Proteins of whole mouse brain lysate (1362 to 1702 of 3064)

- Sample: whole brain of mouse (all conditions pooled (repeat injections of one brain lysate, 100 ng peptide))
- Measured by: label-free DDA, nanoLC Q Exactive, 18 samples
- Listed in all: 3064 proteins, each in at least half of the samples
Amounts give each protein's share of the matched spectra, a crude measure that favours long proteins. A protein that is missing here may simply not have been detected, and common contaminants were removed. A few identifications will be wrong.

1362. Heat shock protein 75 kDa, mitochondrial (Trap1) [Q9CQN1]; 0.018%
1363. 26S proteasome non-ATPase regulatory subunit 3 (Psmd3) [P14685]; 0.018%
1364. Phosphatidylinositol 5-phosphate 4-kinase type-2 alpha (Pip4k2a) [O70172]; 0.018%
1365. Serine/arginine-rich splicing factor 4 (Srsf4) [Q8VE97]; 0.018%
1366. Metabotropic glutamate receptor 2 (Grm2) [Q14BI2]; 0.018%
1367. Prefoldin subunit 5 (Pfdn5) [Q9WU28]; 0.018%
1368. Alcohol dehydrogenase class-3 (Adh5) [P28474]; 0.018%
1369. Nuclear transport factor 2 (Nutf2) [P61971]; 0.018%
1370. Phosphoribosylformylglycinamidine synthase (Pfas) [Q5SUR0]; 0.018%
1371. Growth arrest-specific protein 7 (Gas7) [Q60780]; 0.018%
1372. Acyl-coenzyme A thioesterase 13 (Acot13) [Q9CQR4]; 0.018%
1373. Serpin B6 (Serpinb6) [Q60854]; 0.018%
1374. Pyridoxal phosphate homeostasis protein (Plpbp) [Q9Z2Y8]; 0.018%
1375. ADP-ribosylation factor 5 (Arf5) [P84084]; 0.018%
1376. WW domain-binding protein 2 (Wbp2) [P97765]; 0.018%
1377. Disks large-associated protein 4 (Dlgap4) [B1AZP2]; 0.018%
1378. [Pyruvate dehydrogenase (acetyl-transferring)] kinase isozyme 2, mitochondrial (Pdk2) [Q9JK42]; 0.018%
1379. Very-long-chain 3-oxoacyl-CoA reductase (Hsd17b12) [O70503]; 0.018%
1380. Transferrin receptor protein 1 (Tfrc) [Q62351]; 0.018%
1381. DNA repair nuclease/redox regulator APEX1 (Apex1) [P28352]; 0.018%
1382. Cysteine--tRNA ligase, cytoplasmic (Cars1) [Q9ER72]; 0.018%
1383. GTPase KRas (Kras) [P32883]; 0.018%
1384. Ras-related protein Rab-18 (Rab18) [P35293]; 0.018%
1385. Phosphomannomutase 1 (Pmm1) [O35621]; 0.018%
1386. Immunity-related GTPase family Q protein (Irgq) [Q8VIM9]; 0.018%
1387. Proto-oncogene tyrosine-protein kinase Src (Src) [P05480]; 0.018%
1388. Guanine nucleotide-binding protein G(I)/G(S)/G(O) subunit gamma-13 (Gng13) [Q9JMF3]; 0.018%
1389. Glutamate receptor 3 (Gria3) [Q9Z2W9]; 0.018%
1390. D-aminoacyl-tRNA deacylase 1 (Dtd1) [Q9DD18]; 0.018%
1391. Small ribosomal subunit protein uS8 (Rps15a) [P62245]; 0.018%
1392. NADH dehydrogenase [ubiquinone] flavoprotein 3, mitochondrial (Ndufv3) [Q8BK30]; 0.018%
1393. Acylphosphatase-2 (Acyp2) [P56375]; 0.018%
1394. Inactive phospholipase C-like protein 2 (Plcl2) [Q8K394]; 0.018%
1395. Large ribosomal subunit protein eL28 (Rpl28) [P41105]; 0.018%
1396. Serine/threonine-protein phosphatase PP1-gamma catalytic subunit (Ppp1cc) [P63087]; 0.018%
1397. Histone H2A.Z (H2az1) [P0C0S6]; 0.018%
1398. Beta-adrenergic receptor kinase 1 (Grk2) [Q99MK8]; 0.018%
1399. Guanine nucleotide-binding protein G(I)/G(S)/G(O) subunit gamma-4 (Gng4) [P50153]; 0.018%
1400. Splicing factor U2AF 65 kDa subunit (U2af2) [P26369]; 0.018%
1401. Aquaporin-4 (Aqp4) [P55088]; 0.018%
1402. Histone H1.1 (H1-1) [P43275]; 0.018%
1403. 6-phosphogluconolactonase (Pgls) [Q9CQ60]; 0.018%
1404. Glutathione S-transferase kappa 1 (Gstk1) [Q9DCM2]; 0.018%
1405. Serine/threonine-protein kinase 24 (Stk24) [Q99KH8]; 0.018%
1406. ELAV-like protein 3 (Elavl3) [Q60900]; 0.018%
1407. Sarcoplasmic/endoplasmic reticulum calcium ATPase 3 (Atp2a3) [Q64518]; 0.017%
1408. Ras-related protein Rab-3B (Rab3b) [Q9CZT8]; 0.017%
1409. ADP-ribosylation factor-like protein 3 (Arl3) [Q9WUL7]; 0.017%
1410. Protein FAM177A1 (Fam177a1) [Q8BR63]; 0.017%
1411. Glutathione hydrolase 7 (Ggt7) [Q99JP7]; 0.017%
1412. Peptidyl-prolyl cis-trans isomerase FKBP2 (Fkbp2) [P45878]; 0.017%
1413. Annexin A2 (Anxa2) [P07356]; 0.017%
1414. COP9 signalosome complex subunit 5 (Cops5) [O35864]; 0.017%
1415. Small ribosomal subunit protein uS13 (Rps18) [P62270]; 0.017%
1416. Liprin-alpha-2 (Ppfia2) [Q8BSS9]; 0.017%
1417. CYFIP-related Rac1 interactor A (Cyria) [Q8BHZ0]; 0.017%
1418. CDP-diacylglycerol--inositol 3-phosphatidyltransferase (Cdipt) [Q8VDP6]; 0.017%
1419. Catenin delta-1 (Ctnnd1) [P30999]; 0.017%
1420. G-protein coupled receptor 37-like 1 (Gpr37l1) [Q99JG2]; 0.017%
1421. Anillin (Anln) [Q8K298]; 0.017%
1422. Fermitin family homolog 2 (Fermt2) [Q8CIB5]; 0.017%
1423. [Pyruvate dehydrogenase (acetyl-transferring)] kinase isozyme 3, mitochondrial (Pdk3) [Q922H2]; 0.017%
1424. Target of Myb1 membrane trafficking protein (Tom1) [O88746]; 0.017%
1425. Potassium/sodium hyperpolarization-activated cyclic nucleotide-gated channel 1 (Hcn1) [O88704]; 0.017%
1426. Rho GTPase-activating protein 35 (Arhgap35) [Q91YM2]; 0.017%
1427. DnaJ homolog subfamily A member 3, mitochondrial (Dnaja3) [Q99M87]; 0.017%
1428. Large ribosomal subunit protein eL20 (Rpl18a) [P62717]; 0.017%
1429. Rab-like protein 6 (Rabl6) [Q5U3K5]; 0.017%
1430. Dynactin subunit 3 (Dctn3) [Q9Z0Y1]; 0.017%
1431. Copine-5 (Cpne5) [Q8JZW4]; 0.017%
1432. Membrane-associated progesterone receptor component 2 (Pgrmc2) [Q80UU9]; 0.017%
1433. NADH-ubiquinone oxidoreductase chain 5 (Mtnd5) [P03921]; 0.017%
1434. FXYD domain-containing ion transport regulator 6 (Fxyd6) [Q9D164]; 0.017%
1435. Tropomyosin alpha-3 chain (Tpm3) [P21107]; 0.017%
1436. Metaxin-2 (Mtx2) [O88441]; 0.017%
1437. TBC1 domain family member 10B (Tbc1d10b) [Q8BHL3]; 0.017%
1438. V-type proton ATPase 16 kDa proteolipid subunit c (Atp6v0c) [P63082]; 0.017%
1439. Heterogeneous nuclear ribonucleoprotein A0 (Hnrnpa0) [Q9CX86]; 0.017%
1440. Eukaryotic translation initiation factor 3 subunit E (Eif3e) [P60229]; 0.017%
1441. Non-POU domain-containing octamer-binding protein (Nono) [Q99K48]; 0.017%
1442. Thioredoxin domain-containing protein 17 (Txndc17) [Q9CQM5]; 0.017%
1443. Dystrobrevin alpha (Dtna) [Q9D2N4]; 0.017%
1444. Stromal membrane-associated protein 1 (Smap1) [Q91VZ6]; 0.017%
1445. Programmed cell death protein 6 (Pdcd6) [P12815]; 0.017%
1446. 14 kDa phosphohistidine phosphatase (Phpt1) [Q9DAK9]; 0.017%
1447. Arf-GAP with GTPase, ANK repeat and PH domain-containing protein 2 (Agap2) [Q3UHD9]; 0.017%
1448. Proteasome subunit beta type-3 (Psmb3) [Q9R1P1]; 0.017%
1449. DnaJ homolog subfamily B member 2 (Dnajb2) [Q9QYI5]; 0.017%
1450. NADP-dependent malic enzyme, mitochondrial (Me3) [Q8BMF3]; 0.017%
1451. Long-chain-fatty-acid--CoA ligase 1 (Acsl1) [P41216]; 0.017%
1452. Glycogen synthase kinase-3 alpha (Gsk3a) [Q2NL51]; 0.017%
1453. Proteasome activator complex subunit 1 (Psme1) [P97371]; 0.017%
1454. Adhesion G protein-coupled receptor L1 (Adgrl1) [Q80TR1]; 0.017%
1455. Epidermal growth factor receptor substrate 15 (Eps15) [P42567]; 0.017%
1456. Endophilin-A2 (Sh3gl1) [Q62419]; 0.017%
1457. Guanine nucleotide-binding protein subunit alpha-13 (Gna13) [P27601]; 0.017%
1458. Constitutive coactivator of PPAR-gamma-like protein 1 (FAM120A) [Q6A0A9]; 0.017%
1459. Copine-4 (Cpne4) [Q8BLR2]; 0.017%
1460. SEC14-like protein 2 (Sec14l2) [Q99J08]; 0.017%
1461. Large ribosomal subunit protein eL18 (Rpl18) [P35980]; 0.017%
1462. RING finger protein 214 (Rnf214) [Q8BFU3]; 0.017%
1463. SH3 domain-binding glutamic acid-rich-like protein 3 (Sh3bgrl3) [Q91VW3]; 0.017%
1464. Gamma-aminobutyric acid receptor subunit alpha-1 (Gabra1) [P62812]; 0.017%
1465. Cytochrome c oxidase subunit 7A2, mitochondrial (Cox7a2) [P48771]; 0.017%
1466. Acylphosphatase-1 (Acyp1) [P56376]; 0.017%
1467. Prostaglandin reductase-3 (Ptgr3) [Q8BGC4]; 0.017%
1468. RNA-binding protein EWS (Ewsr1) [Q61545]; 0.017%
1469. Ubiquitin-conjugating enzyme E2 K (Ube2k) [P61087]; 0.017%
1470. 5'(3')-deoxyribonucleotidase, cytosolic type (Nt5c) [Q9JM14]; 0.017%
1471. Large ribosomal subunit protein eL31 (Rpl31) [P62900]; 0.017%
1472. PRA1 family protein 3 (Arl6ip5) [Q8R5J9]; 0.017%
1473. Radixin (Rdx) [P26043]; 0.017%
1474. Annexin A3 (Anxa3) [O35639]; 0.017%
1475. AMP deaminase 2 (Ampd2) [Q9DBT5]; 0.017%
1476. Thyroid hormone receptor-associated protein 3 (Thrap3) [Q569Z6]; 0.017%
1477. Eukaryotic translation initiation factor 2 subunit 3, X-linked (Eif2s3x) [Q9Z0N1]; 0.017%
1478. THO complex subunit 4 (Alyref) [O08583]; 0.017%
1479. Omega-amidase NIT2 (Nit2) [Q9JHW2]; 0.017%
1480. Vesicle-associated membrane protein 1 (Vamp1) [Q62442]; 0.016%
1481. Deubiquitinating protein VCPIP1 (Vcpip1) [Q8CDG3]; 0.016%
1482. Fumarylacetoacetase (Fah) [P35505]; 0.016%
1483. Leucine-rich repeat-containing protein 59 (Lrrc59) [Q922Q8]; 0.016%
1484. Mitochondrial fission 1 protein (Fis1) [Q9CQ92]; 0.016%
1485. Cold shock domain-containing protein E1 (Csde1) [Q91W50]; 0.016%
1486. Diacylglycerol kinase gamma (Dgkg) [Q91WG7]; 0.016%
1487. Rab3 GTPase-activating protein non-catalytic subunit (Rab3gap2) [Q8BMG7]; 0.016%
1488. Adenylate kinase isoenzyme 5 (Ak5) [Q920P5]; 0.016%
1489. Synaptobrevin homolog YKT6 (Ykt6) [Q9CQW1]; 0.016%
1490. Sodium/calcium exchanger 1 (Slc8a1) [P70414]; 0.016%
1491. Spermidine synthase (Srm) [Q64674]; 0.016%
1492. Disks large-associated protein 1 (Dlgap1) [Q9D415]; 0.016%
1493. Cytoskeleton-associated protein 4 (Ckap4) [Q8BMK4]; 0.016%
1494. V-type proton ATPase subunit G 1 (Atp6v1g1) [Q9CR51]; 0.016%
1495. Protein Hook homolog 3 (Hook3) [Q8BUK6]; 0.016%
1496. Calcyclin-binding protein (Cacybp) [Q9CXW3]; 0.016%
1497. Large ribosomal subunit protein eL24 (Rpl24) [Q8BP67]; 0.016%
1498. Enoyl-CoA delta isomerase 2 (Eci2) [Q9WUR2]; 0.016%
1499. Protein O-GlcNAcase (Oga) [Q9EQQ9]; 0.016%
1500. Proteasome subunit alpha type-2 (Psma2) [P49722]; 0.016%
1501. COP9 signalosome complex subunit 8 (Cops8) [Q8VBV7]; 0.016%
1502. Fatty acid-binding protein, brain (Fabp7) [P51880]; 0.016%
1503. Insulin-degrading enzyme (Ide) [Q9JHR7]; 0.016%
1504. Glutathione S-transferase 3, mitochondrial (Mgst3) [Q9CPU4]; 0.016%
1505. A-type voltage-gated potassium channel KCND2 (Kcnd2) [Q9Z0V2]; 0.016%
1506. Proteasome subunit beta type-4 (Psmb4) [P99026]; 0.016%
1507. Very long-chain specific acyl-CoA dehydrogenase, mitochondrial (Acadvl) [P50544]; 0.016%
1508. Eukaryotic translation initiation factor 1 (Eif1) [P48024]; 0.016%
1509. Protein SET (Set) [Q9EQU5]; 0.016%
1510. Transgelin (Tagln) [P37804]; 0.016%
1511. 3',5'-cyclic-AMP phosphodiesterase 4D (Pde4d) [Q01063]; 0.016%
1512. Signal-induced proliferation-associated 1-like protein 1 (Sipa1l1) [Q8C0T5]; 0.016%
1513. Activated RNA polymerase II transcriptional coactivator p15 (Sub1) [P11031]; 0.016%
1514. aldose reductase (Akr1b10) [Q8BIV6]; 0.016%
1515. Cullin-4B (Cul4b) [A2A432]; 0.016%
1516. Neuroligin-3 (Nlgn3) [Q8BYM5]; 0.016%
1517. Mitochondrial fission factor (Mff) [Q6PCP5]; 0.016%
1518. Density-regulated protein (Denr) [Q9CQJ6]; 0.016%
1519. Lipoamide acyltransferase component of branched-chain alpha-keto acid dehydrogenase complex, mitochondrial (Dbt) [P53395]; 0.016%
1520. Ribosome-binding protein 1 (Rrbp1) [Q99PL5]; 0.016%
1521. Chromobox protein homolog 3 (Cbx3) [P23198]; 0.016%
1522. Bifunctional epoxide hydrolase 2 (Ephx2) [P34914]; 0.016%
1523. 26S proteasome non-ATPase regulatory subunit 4 (Psmd4) [O35226]; 0.016%
1524. E3 ubiquitin-protein ligase NEDD4 (Nedd4) [P46935]; 0.016%
1525. Coatomer subunit delta (Arcn1) [Q5XJY5]; 0.016%
1526. Huntingtin-interacting protein 1-related protein (Hip1r) [Q9JKY5]; 0.016%
1527. Vesicular glutamate transporter 2 (Slc17a6) [Q8BLE7]; 0.016%
1528. Phosphatidylinositol-binding clathrin assembly protein (Picalm) [Q7M6Y3]; 0.016%
1529. Purkinje cell protein 2 (Pcp2) [P12660]; 0.016%
1530. Adipocyte plasma membrane-associated protein (Apmap) [Q9D7N9]; 0.016%
1531. Carbonic anhydrase 4 (Ca4) [Q64444]; 0.016%
1532. Copper transport protein ATOX1 (Atox1) [O08997]; 0.016%
1533. Gamma-aminobutyric acid receptor subunit beta-2 (Gabrb2) [P63137]; 0.016%
1534. Monocarboxylate transporter 1 (Slc16a1) [P53986]; 0.016%
1535. Tight junction protein 2 (Tjp2) [Q9Z0U1]; 0.016%
1536. ADP-ribosylation factor-like protein 8B (Arl8b) [Q9CQW2]; 0.016%
1537. Serine/threonine-protein kinase mTOR (Mtor) [Q9JLN9]; 0.016%
1538. U1 small nuclear ribonucleoprotein 70 kDa (Snrnp70) [Q62376]; 0.016%
1539. 2-aminoethanethiol dioxygenase (Ado) [Q6PDY2]; 0.016%
1540. cAMP and cAMP-inhibited cGMP 3',5'-cyclic phosphodiesterase 10A (Pde10a) [Q8CA95]; 0.016%
1541. Charged multivesicular body protein 4b (Chmp4b) [Q9D8B3]; 0.016%
1542. Tricarboxylate transport protein, mitochondrial (Slc25a1) [Q8JZU2]; 0.016%
1543. U1 small nuclear ribonucleoprotein A (Snrpa) [Q62189]; 0.016%
1544. Membrane protein MLC1 (Mlc1) [Q8VHK5]; 0.016%
1545. Alpha-ketoglutarate dehydrogenase component 4 (Kgd4) [Q9CQX8]; 0.016%
1546. Nascent polypeptide-associated complex subunit alpha (Naca) [Q60817]; 0.016%
1547. Eukaryotic initiation factor 4A-I (Eif4a1) [P60843]; 0.016%
1548. NAD-dependent malic enzyme, mitochondrial (Me2) [Q99KE1]; 0.016%
1549. Sorting nexin-6 (Snx6) [Q6P8X1]; 0.015%
1550. Serine/threonine-protein kinase SIK3 (Sik3) [Q6P4S6]; 0.015%
1551. NADH-ubiquinone oxidoreductase chain 1 (Mtnd1) [P03888]; 0.015%
1552. Citramalyl-CoA lyase, mitochondrial (Clybl) [Q8R4N0]; 0.015%
1553. Transcription elongation factor A protein 1 (Tcea1) [P10711]; 0.015%
1554. Formin-binding protein 1 (Fnbp1) [Q80TY0]; 0.015%
1555. Glutamate--cysteine ligase catalytic subunit (Gclc) [P97494]; 0.015%
1556. Secretogranin-1 (Chgb) [P16014]; 0.015%
1557. Large ribosomal subunit protein uL6 (Rpl9) [P51410]; 0.015%
1558. Microtubule-associated protein 1S (Map1s) [Q8C052]; 0.015%
1559. Methylmalonyl-CoA mutase, mitochondrial (Mmut) [P16332]; 0.015%
1560. Delta-aminolevulinic acid dehydratase (Alad) [P10518]; 0.015%
1561. 26S proteasome non-ATPase regulatory subunit 12 (Psmd12) [Q9D8W5]; 0.015%
1562. Fibronectin type III and SPRY domain-containing protein 1 (Fsd1) [Q7TPM6]; 0.015%
1563. Caytaxin (Atcay) [Q8BHE3]; 0.015%
1564. Exocyst complex component 7 (Exoc7) [O35250]; 0.015%
1565. Proline-rich transmembrane protein 3 (Prrt3) [Q6PE13]; 0.015%
1566. Protein S100-A13 (S100a13) [P97352]; 0.015%
1567. Cytochrome b-c1 complex subunit 9 (Uqcr10) [Q8R1I1]; 0.015%
1568. Cyclin-G-associated kinase (Gak) [Q99KY4]; 0.015%
1569. Dipeptidyl peptidase 3 (Dpp3) [Q99KK7]; 0.015%
1570. Acyl-coenzyme A thioesterase 1 (Acot1) [O55137]; 0.015%
1571. Protein-arginine deiminase type-2 (Padi2) [Q08642]; 0.015%
1572. Solute carrier family 2, facilitated glucose transporter member 1 (Slc2a1) [P17809]; 0.015%
1573. Transmembrane protein 65 (Tmem65) [Q4VAE3]; 0.015%
1574. NAD kinase 2, mitochondrial (Nadk2) [Q8C5H8]; 0.015%
1575. Nucleoprotein TPR (Tpr) [F6ZDS4]; 0.015%
1576. Transcription elongation factor A protein-like 3 (Tceal3) [Q8R0A5]; 0.015%
1577. Tubulin alpha-8 chain (Tuba8) [Q9JJZ2]; 0.015%
1578. Small ribosomal subunit protein eS25 (Rps25) [P62852]; 0.015%
1579. Rho GTPase-activating protein 21 (Arhgap21) [Q6DFV3]; 0.015%
1580. Sorting nexin-12 (Snx12) [O70493]; 0.015%
1581. Small ribosomal subunit protein uS11 (Rps14) [P62264]; 0.015%
1582. Potassium voltage-gated channel subfamily A member 2 (Kcna2) [P63141]; 0.015%
1583. Voltage-gated potassium channel KCNC3 (Kcnc3) [Q63959]; 0.015%
1584. Mitochondrial import inner membrane translocase subunit Tim10 (Timm10) [P62073]; 0.015%
1585. Perilipin-3 (Plin3) [Q9DBG5]; 0.015%
1586. Nucleobindin-1 (Nucb1) [Q02819]; 0.015%
1587. Nicotinamide phosphoribosyltransferase (Nampt) [Q99KQ4]; 0.015%
1588. Secretory carrier-associated membrane protein 5 (Scamp5) [Q9JKD3]; 0.015%
1589. Myosin-11 (Myh11) [O08638]; 0.015%
1590. Synapsin-3 (Syn3) [Q8JZP2]; 0.015%
1591. Aldehyde dehydrogenase X, mitochondrial (Aldh1b1) [Q9CZS1]; 0.015%
1592. Ras-related protein Rab-5B (Rab5b) [P61021]; 0.015%
1593. Regulator of G-protein signaling 6 (Rgs6) [Q9Z2H2]; 0.015%
1594. GrpE protein homolog 1, mitochondrial (Grpel1) [Q99LP6]; 0.015%
1595. Vacuolar protein sorting-associated protein 45 (Vps45) [P97390]; 0.015%
1596. Coatomer subunit gamma-1 (Copg1) [Q9QZE5]; 0.015%
1597. Very-long-chain (3R)-3-hydroxyacyl-CoA dehydratase 3 (Hacd3) [Q8K2C9]; 0.015%
1598. Ubiquitin carboxyl-terminal hydrolase MINDY-2 (Mindy2) [Q6PDI6]; 0.015%
1599. Enoyl-[acyl-carrier-protein] reductase, mitochondrial (Mecr) [Q9DCS3]; 0.015%
1600. Platelet-activating factor acetylhydrolase IB subunit alpha1 (Pafah1b3) [Q61205]; 0.015%
1601. Glutathione S-transferase omega-1 (Gsto1) [O09131]; 0.015%
1602. Monoacylglycerol lipase ABHD6 (Abhd6) [Q8R2Y0]; 0.015%
1603. Rab11 family-interacting protein 5 (Rab11fip5) [Q8R361]; 0.015%
1604. Ubiquitin-like protein 4A (Ubl4a) [P21126]; 0.015%
1605. OCIA domain-containing protein 1 (Ociad1) [Q9CRD0]; 0.015%
1606. Tumor protein D54 (Tpd52l2) [Q9CYZ2]; 0.015%
1607. Mitogen-activated protein kinase 10 (Mapk10) [Q61831]; 0.015%
1608. Protein kinase C alpha type (Prkca) [P20444]; 0.015%
1609. ATP synthase F(0) complex subunit j, mitochondrial (Atp5mj) [P56379]; 0.015%
1610. SUMO-activating enzyme subunit 1 (Sae1) [Q9R1T2]; 0.015%
1611. Methylcrotonoyl-CoA carboxylase subunit alpha, mitochondrial (Mccc1) [Q99MR8]; 0.014%
1612. Transmembrane emp24 domain-containing protein 10 (Tmed10) [Q9D1D4]; 0.014%
1613. Pyrroline-5-carboxylate reductase 3 (Pycr3) [Q9DCC4]; 0.014%
1614. Large ribosomal subunit protein uL14 (Rpl23) [P62830]; 0.014%
1615. Scaffold attachment factor B1 (Safb) [D3YXK2]; 0.014%
1616. Interleukin enhancer-binding factor 2 (Ilf2) [Q9CXY6]; 0.014%
1617. Isochorismatase domain-containing protein 2A (Isoc2a) [P85094]; 0.014%
1618. Large ribosomal subunit protein eL29 (Rpl29) [P47915]; 0.014%
1619. Metaxin-1 (Mtx1) [P47802]; 0.014%
1620. Vacuolar protein sorting-associated protein 4A (Vps4a) [Q8VEJ9]; 0.014%
1621. Laminin subunit beta-2 (Lamb2) [Q61292]; 0.014%
1622. Neurosecretory protein VGF (Vgf) [Q0VGU4]; 0.014%
1623. Actin-related protein 2/3 complex subunit 5 (Arpc5) [Q9CPW4]; 0.014%
1624. ELKS/Rab6-interacting/CAST family member 1 (Erc1) [Q99MI1]; 0.014%
1625. Poly(U)-binding-splicing factor PUF60 (Puf60) [Q3UEB3]; 0.014%
1626. ER membrane protein complex subunit 1 (Emc1) [Q8C7X2]; 0.014%
1627. Splicing factor 3B subunit 2 (Sf3b2) [Q3UJB0]; 0.014%
1628. Heterogeneous nuclear ribonucleoprotein D-like (Hnrnpdl) [Q9Z130]; 0.014%
1629. Metallothionein-3 (Mt3) [P28184]; 0.014%
1630. Acyl-protein thioesterase 1 (Lypla1) [P97823]; 0.014%
1631. Eukaryotic translation initiation factor 3 subunit C (Eif3c) [Q8R1B4]; 0.014%
1632. MOB-like protein phocein (Mob4) [Q6PEB6]; 0.014%
1633. Disks large-associated protein 3 (Dlgap3) [Q6PFD5]; 0.014%
1634. NFU1 iron-sulfur cluster scaffold homolog, mitochondrial (Nfu1) [Q9QZ23]; 0.014%
1635. Transthyretin (Ttr) [P07309]; 0.014%
1636. Aggrecan core protein (Acan) [Q61282]; 0.014%
1637. Sickle tail protein (Skt) [A2AQ25]; 0.014%
1638. DnaJ homolog subfamily C member 11 (Dnajc11) [Q5U458]; 0.014%
1639. Mitochondrial fission regulator 1-like (Mtfr1l) [Q9CWE0]; 0.014%
1640. NADH dehydrogenase [ubiquinone] 1 beta subcomplex subunit 11, mitochondrial (Ndufb11) [O09111]; 0.014%
1641. Large ribosomal subunit protein uL13 (Rpl13a) [P19253]; 0.014%
1642. Synaptogyrin-3 (Syngr3) [Q8R191]; 0.014%
1643. Large ribosomal subunit protein uL15 (Rpl27a) [P14115]; 0.014%
1644. Heterogeneous nuclear ribonucleoprotein H2 (Hnrnph2) [P70333]; 0.014%
1645. Carnitine O-acetyltransferase (Crat) [P47934]; 0.014%
1646. DnaJ homolog subfamily B member 4 (Dnajb4) [Q9D832]; 0.014%
1647. Ras-related protein Rab-6A (Rab6a) [P35279]; 0.014%
1648. Fibrinogen beta chain (Fgb) [Q8K0E8]; 0.014%
1649. Endophilin-A3 (Sh3gl3) [Q62421]; 0.014%
1650. [Pyruvate dehydrogenase [acetyl-transferring]]-phosphatase 1, mitochondrial (Pdp1) [Q3UV70]; 0.014%
1651. Oxysterol-binding protein-related protein 8 (Osbpl8) [B9EJ86]; 0.014%
1652. MICOS complex subunit Mic26 (Apoo) [Q9DCZ4]; 0.014%
1653. Metaxin (Mtx3) [D3YTP3]; 0.014%
1654. Clavesin-1 (Clvs1) [Q9D4C9]; 0.014%
1655. Metabotropic glutamate receptor 5 (Grm5) [Q3UVX5]; 0.014%
1656. Serine/arginine-rich splicing factor 3 (Srsf3) [P84104]; 0.014%
1657. Peptidyl-prolyl cis-trans isomerase FKBP3 (Fkbp3) [Q62446]; 0.014%
1658. Cytoplasmic phosphatidylinositol transfer protein 1 (Pitpnc1) [Q8K4R4]; 0.014%
1659. Tectonin beta-propeller repeat-containing protein 1 (Tecpr1) [Q80VP0]; 0.014%
1660. Numb-like protein (Numbl) [O08919]; 0.014%
1661. Translin (Tsn) [Q62348]; 0.014%
1662. Exocyst complex component 3 (Exoc3) [Q6KAR6]; 0.014%
1663. Ras-related protein M-Ras (Mras) [O08989]; 0.014%
1664. Wolframin (Wfs1) [P56695]; 0.014%
1665. Cullin-5 (Cul5) [Q9D5V5]; 0.014%
1666. MARCKS-related protein (Marcksl1) [P28667]; 0.014%
1667. Protein VAC14 homolog (Vac14) [Q80WQ2]; 0.014%
1668. Thioredoxin domain-containing protein 5 (Txndc5) [Q91W90]; 0.014%
1669. SUMO-activating enzyme subunit 2 (Uba2) [Q9Z1F9]; 0.014%
1670. EPM2A-interacting protein 1 (Epm2aip1) [Q8VEH5]; 0.014%
1671. Phosphoribosyl pyrophosphate synthase-associated protein 1 (Prpsap1) [Q9D0M1]; 0.014%
1672. 182 kDa tankyrase-1-binding protein (Tnks1bp1) [P58871]; 0.014%
1673. Protein phosphatase 1 regulatory subunit 1A (Ppp1r1a) [Q9ERT9]; 0.014%
1674. Ran-specific GTPase-activating protein (Ranbp1) [P34022]; 0.014%
1675. Secretory carrier-associated membrane protein 3 (Scamp3) [O35609]; 0.014%
1676. Elongation factor G, mitochondrial (Gfm1) [Q8K0D5]; 0.014%
1677. Acyl-protein thioesterase 2 (Lypla2) [Q9WTL7]; 0.014%
1678. Stromal interaction molecule 1 (Stim1) [P70302]; 0.014%
1679. Putative lipid scramblase CLPTM1 (Clptm1) [Q8VBZ3]; 0.014%
1680. Beta-centractin (Actr1b) [Q8R5C5]; 0.014%
1681. Cell cycle control protein 50A (Tmem30a) [Q8VEK0]; 0.014%
1682. Rab3 GTPase-activating protein catalytic subunit (Rab3gap1) [Q80UJ7]; 0.014%
1683. Cullin-2 (Cul2) [Q9D4H8]; 0.014%
1684. Guanylate cyclase soluble subunit beta-1 (Gucy1b1) [O54865]; 0.014%
1685. Catenin alpha-1 (Ctnna1) [P26231]; 0.014%
1686. Beta-arrestin-1 (Arrb1) [Q8BWG8]; 0.014%
1687. Diacylglycerol kinase zeta (Dgkz) [Q80UP3]; 0.013%
1688. N-terminal EF-hand calcium-binding protein 2 (Necab2) [Q91ZP9]; 0.013%
1689. Polypyrimidine tract-binding protein 2 (Ptbp2) [Q91Z31]; 0.013%
1690. Histone-binding protein RBBP4 (Rbbp4) [Q60972]; 0.013%
1691. Phosphoenolpyruvate carboxykinase [GTP], mitochondrial (Pck2) [Q8BH04]; 0.013%
1692. Coronin-7 (Coro7) [Q9D2V7]; 0.013%
1693. Small ribosomal subunit protein eS21 (Rps21) [Q9CQR2]; 0.013%
1694. Agrin (Agrn) [A2ASQ1]; 0.013%
1695. Tubulin-folding cofactor B (Tbcb) [Q9D1E6]; 0.013%
1696. Tripeptidyl-peptidase 1 (Tpp1) [O89023]; 0.013%
1697. Splicing factor 3B subunit 3 (Sf3b3) [Q921M3]; 0.013%
1698. Methionine--tRNA ligase, cytoplasmic (Mars1) [Q68FL6]; 0.013%
1699. Phospholipid phosphatase 3 (Plpp3) [Q99JY8]; 0.013%
1700. UMP-CMP kinase 2, mitochondrial (Cmpk2) [Q3U5Q7]; 0.013%
1701. Acyl-coenzyme A thioesterase THEM4 (Them4) [Q3UUI3]; 0.013%
1702. Gamma-aminobutyric acid type B receptor subunit 1 (Gabbr1) [Q9WV18]; 0.013%